**Ddx28 – Probable ATP-dependent RNA helicase DDX28 in Mus musculus [Q9CWT6]**

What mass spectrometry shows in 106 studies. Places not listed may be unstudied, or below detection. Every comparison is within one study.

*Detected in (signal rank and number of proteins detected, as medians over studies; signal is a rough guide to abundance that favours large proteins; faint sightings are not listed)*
KP-1 cells	#1600 of 3600 (1 study)
kidney tubules	#2200 of 6100 (2 studies, 910 to 3500)
cardiac outflow tract	#2300 of 6200 (1 study)
intestinal epithelial cells	#3000 of 7300 (1 study)
KPK cells	#2200 of 3700 (1 study)
hepatocytes	#3100 of 7100 (2 studies, 2800 to 3500)
RAW264.7 cells	#3000 of 6200 (1 study)
intestinal crypts	#2500 of 4100 (1 study)
BMA3.1A7 cells	#2900 of 5500 (1 study)
B16-F10 cells	#3400 of 7400 (1 study)
cytotoxic T cells	#3200 of 6600 (1 study)
primary myoblasts	#3100 of 6000 (1 study)
NIH-3T3 cells	#3300 of 6800 (3 studies, 2600 to 3600)
IMG microglial cells	#3600 of 7700 (2 studies, 3500 to 3600)
brown adipose tissue	#3000 of 5300 (2 studies, 2700 to 3200)
pancreatic cancer cells	#3500 of 7100 (1 study)
hepatoma cells	#3800 of 8600 (1 study)
embryonic stem cells	#3200 of 5600 (14 studies, middle half 2400 to 4500)
LM3 cells	#3200 of 5800 (1 study)
pluripotent stem cells	#3600 of 7000 (1 study)
B cells	#3800 of 7500 (1 study)
Neuro-2a cells	#3800 of 7200 (2 studies, 3600 to 4100)
activated CD4+ T cells	#3000 of 4400 (1 study)
J774A.1 cells	#3500 of 5900 (1 study)
immortalized bone marrow-derived macrophages	#3600 of 6300 (1 study)
colon epithelial cells	#4100 of 7700 (1 study)
activated B cells	#4100 of 7800 (2 studies, 3800 to 4500)
posterior presomitic mesoderm	#4200 of 7800 (1 study)
CD8+ T cells	#3900 of 6900 (7 studies, 3000 to 4200)
MEF cells	#3400 of 5100 (1 study)
Th17 cells	#3900 of 6000 (1 study)
embryonic fibroblasts	#4100 of 6900 (10 studies, middle half 3500 to 4500)
cancer-associated fibroblasts	#3800 of 5500 (1 study)
colon epithelium (Mus musculus with Citrobacter rodentium)	#4100 of 6300 (1 study)
Th2 cells	#4400 of 7200 (2 studies, 4100 to 4700)
MutuDC cells	#4200 of 6400 (1 study)
Hepa 1-6 cells	#4600 of 7800 (1 study)
ML-1 cells	#4400 of 7000 (1 study)
liver	#4500 of 7100 (11 studies, middle half 3900 to 5600)
hippocampal neurons	#4900 of 8000 (1 study)
neuroblastoma tumor	#5000 of 8200 (2 studies, 4200 to 5700)
BV-2 cells	#4600 of 7100 (2 studies, 4300 to 5000)
blood progenitor cells	#5000 of 8300 (1 study)
C2C12 cells	#4700 of 7200 (1 study)
spermatogonia	#4800 of 7300 (1 study)
CD4+ T cells	#4800 of 7100 (3 studies, 4500 to 5000)
anterior presomitic mesoderm	#5000 of 7500 (1 study)
lymph node T cells	#4900 of 7000 (1 study)
somites	#5100 of 7500 (1 study)
striatum	#6100 of 8800 (1 study)

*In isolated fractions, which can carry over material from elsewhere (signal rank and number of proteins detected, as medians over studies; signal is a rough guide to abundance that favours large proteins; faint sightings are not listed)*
kidney, nuclear extract	#1800 of 7200 (1 study)

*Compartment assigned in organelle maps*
mitochondrion	liver, E14TG2a cells

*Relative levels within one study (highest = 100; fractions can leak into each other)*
fractions of 4T1 cells: blebbisomes 100, motile vesicles 31, large extracellular vesicles 6, 2800 g pellet 5

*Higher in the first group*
LPS + IL-4 stimulation vs naive — primary B cells from mouse lymph nodes, activated in culture — 7.2-fold (n=3)
activated vs naive — primary B cells from mouse lymph nodes — 5.5-fold (n=3)
LPS and IL-4 (24 h) vs naive — CD19+ B cells sorted from lymph nodes of adult C57BL/6 mice — 4.3-fold (n=3)
anti-CD40 (40 h) vs naive — B cells purified from lymph nodes of adult C57BL/6 mice — 3.1-fold (n=3)
anti-CD40 + IL-4 (40 h) vs naive — B cells purified from lymph nodes of adult C57BL/6 mice — 4.2-fold (n=3)
anti-IgM (40 h) vs naive — B cells purified from lymph nodes of adult C57BL/6 mice — 5.3-fold (n=3)
anti-IgM + anti-CD40 (40 h) vs naive — B cells purified from lymph nodes of adult C57BL/6 mice — 6.8-fold (n=3); this study has 2 more such comparisons
CD3/CD28 activation for 48 h vs non-stimulated, empty vector — primary CD4+ T cells from mice transduced with an empty vector — 1.8-fold (n=4)
CD3/CD28 stimulation for 48 h vs not stimulated, Foxk1 knockout — CD8+ T cells from wild-type mice — 2.2-fold (n=4)
wild-type C. rodentium-attached cells (6 dpi) vs uninfected — EpCAM+ colonic epithelial cells sorted from distal colon of C57BL/6 mice — 1.5-fold (n=3)
CRM12 C. rodentium-attached cells (6 dpi) vs uninfected — EpCAM+ colonic epithelial cells sorted from distal colon of C57BL/6 mice — 1.7-fold (n=3)
72 h of epiblast-like cell induction vs untreated — mouse embryonic stem cells (E14TG2a) differentiated towards epiblast-like cells — 1.8-fold (n=4)
wild-type Citrobacter rodentium infection vs uninfected — intestinal epithelial cells isolated from the colon of mice — 1.4-fold (n=2)
liver-specific Lonp1 knockout vs wild type — liver of mice — 19-fold (n=3)
C26 tumour-bearing cachexia vs PBS control, both vehicle-treated — liver of adult male CD2F1 mice — quantified only in cachexia vehicle (n=4)
Ndufs4 knockout vs non-targeting control — allograft tumors of mouse melanoma cells grown in C57BL/6 mice — 1.4-fold (n=4)
cerulein-induced acute pancreatitis vs sham — pancreas of mice — 1.6-fold (n=6)
zygotene vs leptotene spermatocytes — sorted male germ cells from mouse testis — 1.9-fold (n=3)
cold (5 °C) vs thermoneutral (30 °C), 3 weeks — subcutaneous white adipose tissue of male C57BL/6J mice — 3.3-fold (n=5)

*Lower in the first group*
C. rodentium-attached vs non-attached cells, wild-type infection at 6 dpi — EpCAM+ colonic epithelial cells sorted from distal colon of C57BL/6 mice — 1.5-fold (n=3)
C. rodentium-attached vs non-attached cells, CRM12 infection at 6 dpi — EpCAM+ colonic epithelial cells sorted from distal colon of C57BL/6 mice — 1.3-fold (n=3)
LPS (24 h) vs untreated, in wild type cells — immortalized adult-derived mouse microglial (IMG) cells — 1.7-fold (n=3)
LPS (24 h) vs untreated, in Kdm5b knockout cells — immortalized adult-derived mouse microglial (IMG) cells — 1.6-fold (n=3)
differentiated enterocyte-like state (Wnt inhibition with IWP-2) vs crypt-like state (Wnt stimulation with CHIR99021) — mini-gut organoids grown from mouse Lgr5+ intestinal stem cells in Matrigel — 2.3-fold (n=3)
differentiated (Wnt inhibition, IWP-2) vs crypt-like (Wnt stimulation, CHIR99021) — mini-gut organoids grown in Matrigel from mouse Lgr5+ intestinal stem cells — 2.3-fold (n=3)
heat stress vs control — mouse RAW264.7 macrophage cells — 2.1-fold (n=3)
CAG-TFAM overexpression vs control — skeletal muscle of C57BL/6N mice — 2.7-fold (n=4)

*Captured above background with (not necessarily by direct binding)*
EU-labelled vs no-EU control, 0 h of NANOG degradation — EU-RNA click-chemistry pull-downs from mouse embryonic stem cells — quantified only in EU 0 h (n=3)
EU-labelled vs no-EU control, 6 h of NANOG degradation — EU-RNA click-chemistry pull-downs from mouse embryonic stem cells — quantified only in EU 6 h (n=3)

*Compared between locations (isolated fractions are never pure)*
kidney vs liver, ZT4 — Mus musculus nuclear extract — quantified only in Kidney ZT4 (n=3)
kidney vs liver, ZT7 — Mus musculus nuclear extract — 1.8-fold higher (n=3)

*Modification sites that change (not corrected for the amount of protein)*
S7 phosphorylation (Q9CWT6): long-acting glucagon analogue vs vehicle, chow diet — liver of mice — 2.6-fold lower (n=4)